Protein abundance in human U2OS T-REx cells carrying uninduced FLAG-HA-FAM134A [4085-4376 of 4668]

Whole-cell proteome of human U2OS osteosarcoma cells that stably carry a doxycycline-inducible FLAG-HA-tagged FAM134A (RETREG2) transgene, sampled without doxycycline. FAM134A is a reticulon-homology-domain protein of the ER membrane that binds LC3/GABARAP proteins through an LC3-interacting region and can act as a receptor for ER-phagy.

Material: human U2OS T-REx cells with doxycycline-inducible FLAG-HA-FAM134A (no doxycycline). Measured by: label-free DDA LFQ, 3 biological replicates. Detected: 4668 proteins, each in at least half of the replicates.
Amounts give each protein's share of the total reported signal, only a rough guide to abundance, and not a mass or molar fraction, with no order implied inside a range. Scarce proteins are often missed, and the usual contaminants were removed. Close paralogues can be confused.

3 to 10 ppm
{"symbol": "AAMDC", "protein_name": "Mth938 domain-containing protein"}
{"symbol": "AARS2", "protein_name": "Alanine--tRNA ligase, mitochondrial"}
{"symbol": "ACAD8", "protein_name": "Isobutyryl-CoA dehydrogenase, mitochondrial"}
{"symbol": "ACTR8", "protein_name": "Actin-related protein 8"}
{"symbol": "ADNP", "protein_name": "Activity-dependent neuroprotector homeobox protein"}
{"symbol": "AGA", "protein_name": "N(4)-(beta-N-acetylglucosaminyl)-L-asparaginase"}
{"symbol": "AGFG2", "protein_name": "Arf-GAP domain and FG repeat-containing protein 2"}
{"symbol": "AKAP1", "protein_name": "A-kinase anchor protein 1, mitochondrial"}
{"symbol": "AKAP10", "protein_name": "A-kinase anchor protein 10, mitochondrial"}
{"symbol": "AKT1", "protein_name": "RAC-alpha serine/threonine-protein kinase"}
{"symbol": "ALMS1", "protein_name": "Centrosome-associated protein ALMS1"}
{"symbol": "AMIGO2", "protein_name": "Amphoterin-induced protein 2"}
{"symbol": "AMOT", "protein_name": "Angiomotin"}
{"symbol": "ANGEL2", "protein_name": "Protein angel homolog 2"}
{"symbol": "ANKRD2", "protein_name": "Ankyrin repeat domain-containing protein 2"}
{"symbol": "ANKRD40", "protein_name": "Ankyrin repeat domain-containing protein 40"}
{"symbol": "AP1S2", "protein_name": "AP-1 complex subunit sigma-2"}
{"symbol": "ARHGAP12", "protein_name": "Rho GTPase-activating protein 12"}
{"symbol": "ARHGAP28", "protein_name": "Rho GTPase-activating protein 28"}
{"symbol": "ARK2N", "protein_name": "Protein ARK2N"}
{"symbol": "ARL15", "protein_name": "ADP-ribosylation factor-like protein 15"}
{"symbol": "ARMC9", "protein_name": "LisH domain-containing protein ARMC9"}
{"symbol": "ARR3", "protein_name": "Arrestin-C"}
{"symbol": "ATG101", "protein_name": "Autophagy-related protein 101"}
{"symbol": "ATP11A", "protein_name": "Phospholipid-transporting ATPase IH"}
{"symbol": "ATP2B4", "protein_name": "Plasma membrane calcium-transporting ATPase 4"}
{"symbol": "ATP5MF", "protein_name": "ATP synthase F(0) complex subunit f, mitochondrial"}
{"symbol": "ATP6AP1", "protein_name": "V-type proton ATPase subunit S1"}
{"symbol": "AUH", "protein_name": "Methylglutaconyl-CoA hydratase, mitochondrial"}
{"symbol": "BCL10", "protein_name": "B-cell lymphoma/leukemia 10"}
{"symbol": "BCL2L12", "protein_name": "Bcl-2-like protein 12"}
{"symbol": "BIRC2", "protein_name": "Baculoviral IAP repeat-containing protein 2"}
{"symbol": "BOD1L1", "protein_name": "Biorientation of chromosomes in cell division protein 1-like 1"}
{"symbol": "C1D", "protein_name": "Nuclear nucleic acid-binding protein C1D"}
{"symbol": "C1GALT1C1", "protein_name": "C1GALT1-specific chaperone 1"}
{"symbol": "C2CD5", "protein_name": "C2 domain-containing protein 5"}
{"symbol": "C2orf69", "protein_name": "Mitochondrial protein C2orf69"}
{"symbol": "CAMK1", "protein_name": "Calcium/calmodulin-dependent protein kinase type 1"}
{"symbol": "CAPN7", "protein_name": "Calpain-7"}
{"symbol": "CARNMT1", "protein_name": "Carnosine N-methyltransferase"}
{"symbol": "CASC3", "protein_name": "Protein CASC3"}
{"symbol": "CC2D1B", "protein_name": "Coiled-coil and C2 domain-containing protein 1B"}
{"symbol": "CCDC43", "protein_name": "Coiled-coil domain-containing protein 43"}
{"symbol": "CCDC88A", "protein_name": "Girdin"}
{"symbol": "CCDC97", "protein_name": "Coiled-coil domain-containing protein 97"}
{"symbol": "CD320", "protein_name": "CD320 antigen"}
{"symbol": "CD70", "protein_name": "CD70 antigen"}
{"symbol": "CDK5", "protein_name": "Cyclin-dependent kinase 5"}
{"symbol": "CENPE", "protein_name": "Centromere-associated protein E"}
{"symbol": "CEP131", "protein_name": "Centrosomal protein of 131 kDa"}
{"symbol": "CEP164", "protein_name": "Centrosomal protein of 164 kDa"}
{"symbol": "CEP97", "protein_name": "Centrosomal protein of 97 kDa"}
{"symbol": "CERT1", "protein_name": "Ceramide transfer protein"}
{"symbol": "CFAP298", "protein_name": "Cilia- and flagella-associated protein 298"}
{"symbol": "CHTOP", "protein_name": "Chromatin target of PRMT1 protein"}
{"symbol": "CMAS", "protein_name": "N-acylneuraminate cytidylyltransferase"}
{"symbol": "COA1", "protein_name": "Cytochrome c oxidase assembly factor 1 homolog"}
{"symbol": "COG6", "protein_name": "Conserved oligomeric Golgi complex subunit 6"}
{"symbol": "COL4A1", "protein_name": "Collagen alpha-1(IV) chain"}
{"symbol": "COL6A2", "protein_name": "Collagen alpha-2(VI) chain"}
{"symbol": "CRACR2A", "protein_name": "EF-hand calcium-binding domain-containing protein 4B"}
{"symbol": "CRADD", "protein_name": "Death domain-containing protein CRADD"}
{"symbol": "CUSTOS", "protein_name": "Protein CUSTOS"}
{"symbol": "CXorf38", "protein_name": "Uncharacterized protein CXorf38"}
{"symbol": "CYTH3/CYTH2", "protein_name": "Cytohesin-3"}
{"symbol": "DDX28", "protein_name": "Probable ATP-dependent RNA helicase DDX28"}
{"symbol": "DDX41", "protein_name": "Probable ATP-dependent RNA helicase DDX41"}
{"symbol": "DDX49", "protein_name": "Probable ATP-dependent RNA helicase DDX49"}
{"symbol": "DIAPH2", "protein_name": "Protein diaphanous homolog 2"}
{"symbol": "DSN1", "protein_name": "Kinetochore-associated protein DSN1 homolog"}
{"symbol": "DTNBP1", "protein_name": "Dysbindin"}
{"symbol": "EDRF1", "protein_name": "Erythroid differentiation-related factor 1"}
{"symbol": "EIPR1", "protein_name": "EARP and GARP complex-interacting protein 1"}
{"symbol": "ELMOD2", "protein_name": "ELMO domain-containing protein 2"}
{"symbol": "ELOF1", "protein_name": "Transcription elongation factor 1 homolog"}
{"symbol": "EML3", "protein_name": "Echinoderm microtubule-associated protein-like 3"}
{"symbol": "ENDOD1", "protein_name": "Endonuclease domain-containing 1 protein"}
{"symbol": "EP400", "protein_name": "E1A-binding protein p400"}
{"symbol": "ERCC4", "protein_name": "DNA repair endonuclease XPF"}
{"symbol": "ERLEC1", "protein_name": "Endoplasmic reticulum lectin 1"}
{"symbol": "ESF1", "protein_name": "ESF1 homolog"}
{"symbol": "ESPL1", "protein_name": "Separin"}
{"symbol": "ESYT2", "protein_name": "Extended synaptotagmin-2"}
{"symbol": "EXOC6", "protein_name": "Exocyst complex component 6"}
{"symbol": "EXOG", "protein_name": "Nuclease EXOG, mitochondrial"}
{"symbol": "FAM120B", "protein_name": "Constitutive coactivator of peroxisome proliferator-activated receptor gamma"}
{"symbol": "FAS", "protein_name": "Tumor necrosis factor receptor superfamily member 6"}
{"symbol": "FBXO44", "protein_name": "F-box only protein 44"}
{"symbol": "FBXO9", "protein_name": "F-box only protein 9"}
{"symbol": "FLOT1", "protein_name": "Flotillin-1"}
{"symbol": "FLVCR1", "protein_name": "Choline/ethanolamine transporter FLVCR1"}
{"symbol": "FPGS", "protein_name": "Folylpolyglutamate synthase, mitochondrial"}
{"symbol": "FUT8", "protein_name": "Alpha-(1,6)-fucosyltransferase"}
{"symbol": "GATC", "protein_name": "Glutamyl-tRNA(Gln) amidotransferase subunit C, mitochondrial"}
{"symbol": "GDAP1", "protein_name": "Ganglioside-induced differentiation-associated protein 1"}
{"symbol": "GNAI1", "protein_name": "Guanine nucleotide-binding protein G(i) subunit alpha-1"}
{"symbol": "GNAO1", "protein_name": "Guanine nucleotide-binding protein G(o) subunit alpha"}
{"symbol": "GNB1L", "protein_name": "Guanine nucleotide-binding protein subunit beta-like protein 1"}
{"symbol": "GOLM1", "protein_name": "Golgi membrane protein 1"}
{"symbol": "GPATCH4", "protein_name": "G patch domain-containing protein 4"}
{"symbol": "GPSM1", "protein_name": "G-protein-signaling modulator 1"}
{"symbol": "HAUS4", "protein_name": "HAUS augmin-like complex subunit 4"}
{"symbol": "HAX1", "protein_name": "HCLS1-associated protein X-1"}
{"symbol": "HDAC3", "protein_name": "Histone deacetylase 3"}
{"symbol": "HEATR5A", "protein_name": "HEAT repeat-containing protein 5A"}
{"symbol": "HERC1", "protein_name": "Probable E3 ubiquitin-protein ligase HERC1"}
{"symbol": "HLA-G", "protein_name": "HLA class I histocompatibility antigen, alpha chain G"}
{"symbol": "HPS1", "protein_name": "BLOC-3 complex member HPS1"}
{"symbol": "HSPG2", "protein_name": "Basement membrane-specific heparan sulfate proteoglycan core protein"}
{"symbol": "IFI30", "protein_name": "Gamma-interferon-inducible lysosomal thiol reductase"}
{"symbol": "IFRD2", "protein_name": "Interferon-related developmental regulator 2"}
{"symbol": "INPP1", "protein_name": "Inositol polyphosphate 1-phosphatase"}
{"symbol": "IP6K1", "protein_name": "Inositol hexakisphosphate kinase 1"}
{"symbol": "JMJD7/PLA2G4B", "protein_name": "Bifunctional peptidase and (3S)-lysyl hydroxylase JMJD7"}
{"symbol": "KBTBD4", "protein_name": "Kelch repeat and BTB domain-containing protein 4"}
{"symbol": "KCTD14", "protein_name": "BTB/POZ domain-containing protein KCTD14"}
{"symbol": "KIAA2013", "protein_name": "Uncharacterized protein KIAA2013"}
{"symbol": "KLHL11", "protein_name": "Kelch-like protein 11"}
{"symbol": "LACTB", "protein_name": "Serine beta-lactamase-like protein LACTB, mitochondrial"}
{"symbol": "LAMB1", "protein_name": "Laminin subunit beta-1"}
{"symbol": "LIG3", "protein_name": "DNA ligase 3"}
{"symbol": "LRRC14", "protein_name": "Leucine-rich repeat-containing protein 14"}
{"symbol": "MAN1B1", "protein_name": "Endoplasmic reticulum mannosyl-oligosaccharide 1,2-alpha-mannosidase"}
{"symbol": "MAOA/MAOB", "protein_name": "Amine oxidase [flavin-containing] A"}
{"symbol": "MAP2K7", "protein_name": "Dual specificity mitogen-activated protein kinase kinase 7"}
{"symbol": "MAP7D2", "protein_name": "MAP7 domain-containing protein 2"}
{"symbol": "MARK1/MARK3", "protein_name": "Serine/threonine-protein kinase MARK1"}
{"symbol": "MARS2", "protein_name": "Methionine--tRNA ligase, mitochondrial"}
{"symbol": "MCFD2", "protein_name": "Multiple coagulation factor deficiency protein 2"}
{"symbol": "MCRIP2", "protein_name": "MAPK regulated corepressor interacting protein 2"}
{"symbol": "MED14", "protein_name": "Mediator of RNA polymerase II transcription subunit 14"}
{"symbol": "MED16", "protein_name": "Mediator of RNA polymerase II transcription subunit 16"}
{"symbol": "MED30", "protein_name": "Mediator of RNA polymerase II transcription subunit 30"}
{"symbol": "MED6", "protein_name": "Mediator of RNA polymerase II transcription subunit 6"}
{"symbol": "MELK", "protein_name": "Maternal embryonic leucine zipper kinase"}
{"symbol": "MFAP1", "protein_name": "Microfibrillar-associated protein 1"}
{"symbol": "MICAL3", "protein_name": "[F-actin]-monooxygenase MICAL3"}
{"symbol": "MOCOS", "protein_name": "Molybdenum cofactor sulfurase"}
{"symbol": "MPV17", "protein_name": "Mitochondrial inner membrane protein Mpv17"}
{"symbol": "MT-CO2", "protein_name": "Cytochrome c oxidase subunit 2"}
{"symbol": "MT1X/MT1G", "protein_name": "Metallothionein-1X"}
{"symbol": "MTERF3", "protein_name": "Transcription termination factor 3, mitochondrial"}
{"symbol": "MTFR1L", "protein_name": "Mitochondrial fission regulator 1-like"}
{"symbol": "MTIF2", "protein_name": "Translation initiation factor IF-2, mitochondrial"}
{"symbol": "MTLN", "protein_name": "Mitoregulin"}
{"symbol": "MTMR6", "protein_name": "Phosphatidylinositol-3,5-bisphosphate 3-phosphatase MTMR6"}
{"symbol": "MYH11", "protein_name": "Myosin-11"}
{"symbol": "NAA20", "protein_name": "N-alpha-acetyltransferase 20"}
{"symbol": "NAA38", "protein_name": "N-alpha-acetyltransferase 38, NatC auxiliary subunit"}
{"symbol": "NCEH1", "protein_name": "Neutral cholesterol ester hydrolase 1"}
{"symbol": "NFAT5", "protein_name": "Nuclear factor of activated T-cells 5"}
{"symbol": "NFATC2IP", "protein_name": "NFATC2-interacting protein"}
{"symbol": "NFYB", "protein_name": "Nuclear transcription factor Y subunit beta"}
{"symbol": "NMNAT1", "protein_name": "Nicotinamide/nicotinic acid mononucleotide adenylyltransferase 1"}
{"symbol": "NOC2L", "protein_name": "Nucleolar complex protein 2 homolog"}
{"symbol": "NOL6", "protein_name": "Nucleolar protein 6"}
{"symbol": "NOL9", "protein_name": "Polynucleotide 5'-hydroxyl-kinase NOL9"}
{"symbol": "NQO2", "protein_name": "Ribosyldihydronicotinamide dehydrogenase [quinone]"}
{"symbol": "NRBF2", "protein_name": "Nuclear receptor-binding factor 2"}
{"symbol": "OAS3", "protein_name": "2'-5'-oligoadenylate synthase 3"}
{"symbol": "OPA3", "protein_name": "Optic atrophy 3 protein"}
{"symbol": "OSBPL3", "protein_name": "Oxysterol-binding protein-related protein 3"}
{"symbol": "OVCA2", "protein_name": "Esterase OVCA2"}
{"symbol": "PARG", "protein_name": "Poly(ADP-ribose) glycohydrolase"}
{"symbol": "PARP10", "protein_name": "Protein mono-ADP-ribosyltransferase PARP10"}
{"symbol": "PAXBP1", "protein_name": "PAX3- and PAX7-binding protein 1"}
{"symbol": "PCBP4", "protein_name": "Poly(rC)-binding protein 4"}
{"symbol": "PCCB", "protein_name": "Propionyl-CoA carboxylase beta chain, mitochondrial"}
{"symbol": "PCIF1", "protein_name": "mRNA (2'-O-methyladenosine-N(6)-)-methyltransferase"}
{"symbol": "PDCD11", "protein_name": "Protein RRP5 homolog"}
{"symbol": "PDIA5", "protein_name": "Protein disulfide-isomerase A5"}
{"symbol": "PDZD11", "protein_name": "PDZ domain-containing protein 11"}
{"symbol": "PHACTR4", "protein_name": "Phosphatase and actin regulator 4"}
{"symbol": "PHAF1", "protein_name": "Phagosome assembly factor 1"}
{"symbol": "PHC2", "protein_name": "Polyhomeotic-like protein 2"}
{"symbol": "PHLDB2", "protein_name": "Pleckstrin homology-like domain family B member 2"}
{"symbol": "PLA2G15", "protein_name": "Lysosomal phospholipase A and acyltransferase"}
{"symbol": "PLD3", "protein_name": "5'-3' exonuclease PLD3"}
{"symbol": "PML", "protein_name": "Protein PML"}
{"symbol": "POLE4", "protein_name": "DNA polymerase epsilon subunit 4"}
{"symbol": "POP4", "protein_name": "Ribonuclease P protein subunit p29"}
{"symbol": "PPP1R18", "protein_name": "Phostensin"}
{"symbol": "PPP3CB", "protein_name": "Serine/threonine-protein phosphatase 2B catalytic subunit beta isoform"}
{"symbol": "PRKRIP1", "protein_name": "PRKR-interacting protein 1"}
{"symbol": "PRORP", "protein_name": "Mitochondrial ribonuclease P catalytic subunit"}
{"symbol": "PSMB10", "protein_name": "Proteasome subunit beta type-10"}
{"symbol": "PTGFRN", "protein_name": "Prostaglandin F2 receptor negative regulator"}
{"symbol": "QPCTL", "protein_name": "Glutaminyl-peptide cyclotransferase-like protein"}
{"symbol": "RAB5A", "protein_name": "Ras-related protein Rab-5A"}
{"symbol": "RABEP2", "protein_name": "Rab GTPase-binding effector protein 2"}
{"symbol": "RAD18", "protein_name": "E3 ubiquitin-protein ligase RAD18"}
{"symbol": "RAD51C", "protein_name": "DNA repair protein RAD51 homolog 3"}
{"symbol": "RALBP1", "protein_name": "RalA-binding protein 1"}
{"symbol": "RANGRF", "protein_name": "Ran guanine nucleotide release factor"}
{"symbol": "RAPGEF6", "protein_name": "Rap guanine nucleotide exchange factor 6"}
{"symbol": "RCHY1", "protein_name": "RING finger and CHY zinc finger domain-containing protein 1"}
{"symbol": "RER1", "protein_name": "Protein RER1"}
{"symbol": "RFPL4AL1/RFPL4A", "protein_name": "Ret finger protein-like 4A-like protein 1"}
{"symbol": "RHOF", "protein_name": "Rho-related GTP-binding protein RhoF"}
{"symbol": "RIOK2", "protein_name": "Serine/threonine-protein kinase RIO2"}
{"symbol": "RIOK3", "protein_name": "Serine/threonine-protein kinase RIO3"}
{"symbol": "RND3", "protein_name": "Rho-related GTP-binding protein RhoE"}
{"symbol": "ROBO1", "protein_name": "Roundabout homolog 1"}
{"symbol": "RPAIN", "protein_name": "RPA-interacting protein"}
{"symbol": "RPS10-NUDT3", "protein_name": "Small ribosomal subunit protein eS10"}
{"symbol": "RPS6KA4", "protein_name": "Ribosomal protein S6 kinase alpha-4"}
{"symbol": "RPTOR", "protein_name": "Regulatory-associated protein of mTOR"}
{"symbol": "RWDD2B", "protein_name": "RWD domain-containing protein 2B"}
{"symbol": "RXRB", "protein_name": "Retinoic acid receptor RXR-beta"}
{"symbol": "SCFD2", "protein_name": "Sec1 family domain-containing protein 2"}
{"symbol": "SELENOM", "protein_name": "Selenoprotein M"}
{"symbol": "SELENON", "protein_name": "Selenoprotein N"}
{"symbol": "SLC1A4", "protein_name": "Neutral amino acid transporter A"}
{"symbol": "SLC25A19", "protein_name": "Mitochondrial thiamine pyrophosphate carrier"}
{"symbol": "SLC27A1", "protein_name": "Long-chain fatty acid transport protein 1"}
{"symbol": "SLC44A1", "protein_name": "Choline transporter-like protein 1"}
{"symbol": "SLX9", "protein_name": "Ribosome biogenesis protein SLX9 homolog"}
{"symbol": "SMAD2", "protein_name": "Mothers against decapentaplegic homolog 2"}
{"symbol": "SMAP2", "protein_name": "Stromal membrane-associated protein 2"}
{"symbol": "SMCR8", "protein_name": "Guanine nucleotide exchange protein SMCR8"}
{"symbol": "SMG6", "protein_name": "Telomerase-binding protein EST1A"}
{"symbol": "SMYD2", "protein_name": "N-lysine methyltransferase SMYD2"}
{"symbol": "SPATS2", "protein_name": "Spermatogenesis-associated serine-rich protein 2"}
{"symbol": "SRPK2", "protein_name": "SRSF protein kinase 2"}
{"symbol": "SRSF4", "protein_name": "Serine/arginine-rich splicing factor 4"}
{"symbol": "SRSF9", "protein_name": "Serine/arginine-rich splicing factor 9"}
{"symbol": "SSH3", "protein_name": "Protein phosphatase Slingshot homolog 3"}
{"symbol": "SUN2", "protein_name": "SUN domain-containing protein 2"}
{"symbol": "SYNRG", "protein_name": "Synergin gamma"}
{"symbol": "TAF7", "protein_name": "Transcription initiation factor TFIID subunit 7"}
{"symbol": "TATDN3", "protein_name": "Deoxyribonuclease TATDN3"}
{"symbol": "TBC1D2", "protein_name": "TBC1 domain family member 2A"}
{"symbol": "TBC1D22A", "protein_name": "TBC1 domain family member 22A"}
{"symbol": "TCEAL3/TCEAL5/TCEAL6", "protein_name": "Transcription elongation factor A protein-like 3"}
{"symbol": "TERF2IP", "protein_name": "Telomeric repeat-binding factor 2-interacting protein 1"}
{"symbol": "TEX2", "protein_name": "Testis-expressed protein 2"}
{"symbol": "TFB1M", "protein_name": "Dimethyladenosine transferase 1, mitochondrial"}
{"symbol": "TFCP2", "protein_name": "Alpha-globin transcription factor CP2"}
{"symbol": "TFE3/MITF", "protein_name": "Transcription factor E3"}
{"symbol": "THNSL1", "protein_name": "Threonine synthase-like 1"}
{"symbol": "TIMMDC1", "protein_name": "Complex I assembly factor TIMMDC1, mitochondrial"}
{"symbol": "TJAP1", "protein_name": "Tight junction-associated protein 1"}
{"symbol": "TLE1", "protein_name": "Transducin-like enhancer protein 1"}
{"symbol": "TMCO1", "protein_name": "Calcium load-activated calcium channel"}
{"symbol": "TMED8", "protein_name": "Protein TMED8"}
{"symbol": "TMT1B", "protein_name": "Thiol S-methyltransferase TMT1B"}
{"symbol": "TOMM20", "protein_name": "Mitochondrial import receptor subunit TOM20 homolog"}
{"symbol": "TOP2A", "protein_name": "DNA topoisomerase 2-alpha"}
{"symbol": "TPST2", "protein_name": "Protein-tyrosine sulfotransferase 2"}
{"symbol": "TRAF1", "protein_name": "TNF receptor-associated factor 1"}
{"symbol": "TRAPPC2B/TRAPPC2", "protein_name": "Trafficking protein particle complex subunit 2B"}
{"symbol": "TRIM56", "protein_name": "E3 ubiquitin-protein ligase TRIM56"}
{"symbol": "TRIOBP", "protein_name": "TRIO and F-actin-binding protein"}
{"symbol": "TRIP12", "protein_name": "E3 ubiquitin-protein ligase TRIP12"}
{"symbol": "TSEN54", "protein_name": "tRNA-splicing endonuclease subunit Sen54"}
{"symbol": "TSPYL1", "protein_name": "Testis-specific Y-encoded-like protein 1"}
{"symbol": "TUBGCP4", "protein_name": "Gamma-tubulin complex component 4"}
{"symbol": "TUBGCP6", "protein_name": "Gamma-tubulin complex component 6"}
{"symbol": "TUT7", "protein_name": "Terminal uridylyltransferase 7"}
{"symbol": "UBE2E3", "protein_name": "Ubiquitin-conjugating enzyme E2 E3"}
{"symbol": "UBE3C", "protein_name": "Ubiquitin-protein ligase E3C"}
{"symbol": "USP48", "protein_name": "Ubiquitin carboxyl-terminal hydrolase 48"}
{"symbol": "UTP18", "protein_name": "U3 small nucleolar RNA-associated protein 18 homolog"}
{"symbol": "UTP3", "protein_name": "Something about silencing protein 10"}
{"symbol": "VPS13A", "protein_name": "Intermembrane lipid transfer protein VPS13A"}
{"symbol": "VPS35L", "protein_name": "VPS35 endosomal protein-sorting factor-like"}
{"symbol": "VPS37A", "protein_name": "Vacuolar protein sorting-associated protein 37A"}
{"symbol": "VPS37C", "protein_name": "Vacuolar protein sorting-associated protein 37C"}
{"symbol": "VRK2", "protein_name": "Serine/threonine-protein kinase VRK2"}
{"symbol": "WDCP", "protein_name": "WD repeat and coiled-coil-containing protein"}
{"symbol": "WDR45", "protein_name": "WD repeat domain phosphoinositide-interacting protein 4"}
{"symbol": "WRN", "protein_name": "Bifunctional 3'-5' exonuclease/ATP-dependent helicase WRN"}
{"symbol": "XRCC4", "protein_name": "DNA repair protein XRCC4"}
{"symbol": "ZFAND2B", "protein_name": "AN1-type zinc finger protein 2B"}
{"symbol": "ZFAND6", "protein_name": "AN1-type zinc finger protein 6"}
{"symbol": "ZFP91", "protein_name": "E3 ubiquitin-protein ligase ZFP91"}
{"symbol": "ZNF281", "protein_name": "Zinc finger protein 281"}
{"symbol": "ZNF609", "protein_name": "Zinc finger protein 609"}

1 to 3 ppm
{"gene_name": "ABL2/ABL1", "protein": "Tyrosine-protein kinase ABL2"}
{"gene_name": "AMD1", "protein": "S-adenosylmethionine decarboxylase proenzyme"}
{"gene_name": "ARPP19", "protein": "cAMP-regulated phosphoprotein 19"}
{"gene_name": "ATG2A", "protein": "Autophagy-related protein 2 homolog A"}
{"gene_name": "ATL1", "protein": "Atlastin-1"}
{"gene_name": "CASK", "protein": "Peripheral plasma membrane protein CASK"}
{"gene_name": "MED25", "protein": "Mediator of RNA polymerase II transcription subunit 25"}
{"gene_name": "PEX11B", "protein": "Peroxisomal membrane protein 11B"}
{"gene_name": "PIK3C3", "protein": "Phosphatidylinositol 3-kinase catalytic subunit type 3"}
{"gene_name": "PLCD1", "protein": "1-phosphatidylinositol 4,5-bisphosphate phosphodiesterase delta-1"}
{"gene_name": "PUS7L", "protein": "Pseudouridylate synthase PUS7L"}
{"gene_name": "RASA1", "protein": "Ras GTPase-activating protein 1"}
{"gene_name": "USP33", "protein": "Ubiquitin carboxyl-terminal hydrolase 33"}
{"gene_name": "WARS2", "protein": "Tryptophan--tRNA ligase, mitochondrial"}